## Drosophila melanogaster Dmel\CG7139 Smr domain-containing protein

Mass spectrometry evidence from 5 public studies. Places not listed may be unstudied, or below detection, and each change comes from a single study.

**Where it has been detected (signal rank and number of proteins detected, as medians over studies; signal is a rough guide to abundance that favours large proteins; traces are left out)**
- S2R+ cells	no. 2300 of 4200 (1 study)
- prepupa	no. 3000 of 6900 (1 study)
- larva	no. 3500 of 5000 (1 study)

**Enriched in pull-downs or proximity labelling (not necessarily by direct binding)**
- oligo-dT polyA+ RNA pull-downs from Drosophila S2 cells | UV crosslinked vs non-crosslinked | 4.8-fold (n=3)
- streptavidin pull-downs of the detergent-insoluble fraction from Drosophila S2 cells | TurboID-Cmb vs control lacking Cmb | quantified only in TurboID-Cmb (n=3)
- anti-GFP pull-downs from salivary glands of third instar Drosophila melanogaster larvae | MIM-Emerald pull-down vs yw control pull-down | 4.7-fold (n=4)